# Mus musculus Arl13b – ADP-ribosylation factor-like protein 13B

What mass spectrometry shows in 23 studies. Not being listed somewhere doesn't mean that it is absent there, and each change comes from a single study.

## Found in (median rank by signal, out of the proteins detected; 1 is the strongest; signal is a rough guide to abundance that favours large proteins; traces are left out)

neural retina [no. 3300 of 5300 (1 study)]
retina [no. 3700 of 6700 (4 studies, 810 to 4500)]
Hepa 1-6 cells [no. 4400 of 7800 (1 study)]
embryonic fibroblasts [no. 4700 of 8300 (2 studies, 3600 to 5800)]
lung [no. 5600 of 9700 (1 study)]
testis [no. 5600 of 9500 (2 studies, 4500 to 6600)]
forebrain [no. 5100 of 7600 (1 study)]
podocytes [no. 5100 of 7400 (1 study)]
glomeruli [no. 6300 of 9700 (1 study)]
kidney glomerulus [no. 6100 of 8800 (1 study)]

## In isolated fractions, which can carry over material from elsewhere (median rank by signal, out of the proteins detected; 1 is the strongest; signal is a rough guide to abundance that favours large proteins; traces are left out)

brain microvessels, microvascular fragments [no. 1600 of 9100 (1 study)]

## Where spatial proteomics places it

plasma membrane (UniProt gives cell projection and cilium membrane) [E14TG2a cells]

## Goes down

pathogenic Th2 (TSLP + anti-GITR) vs classical Th2 polarisation, in HDAC1 knockout cells, in in vitro polarised CD4+ T cells from spleen and lymph nodes of mice: 1.4-fold (n=4)

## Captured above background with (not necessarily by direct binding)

Nex-TurboID vs wild type without TurboID, in streptavidin pull-downs of biotinylated proteins from brain of adult mice: 5.1-fold (n=3)
TMEM192-3xHA anti-HA LysoIP vs untagged background, cells expressing human APOE3, in anti-HA lysosome immunoprecipitates from mouse Neuro-2a neuroblastoma cells: 970-fold (n=3)

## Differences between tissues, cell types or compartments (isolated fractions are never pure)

kidney vs liver, ZT4, in Mus musculus nuclear extract: quantified only in Kidney ZT4 (n=3)
lung vs liver, ZT7, in Mus musculus nuclear extract: quantified only in Lung ZT7 (n=3)
lung vs liver, ZT10, in Mus musculus nuclear extract: quantified only in Lung ZT10 (n=3)
outer nuclear layer vs photoreceptor segments, in control mice, in Mus musculus: 53-fold lower (n=6)

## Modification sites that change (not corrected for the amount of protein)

S328 phosphorylation (Q640N2): EPO vs untreated, wild-type JAK2, in mouse Ba/F3 pro-B cells expressing JAK2: 1.7-fold higher (n=4)
S328 phosphorylation (Q640N2): long-acting glucagon analogue vs vehicle, chow diet, in liver of mice: 1.7-fold higher (n=4)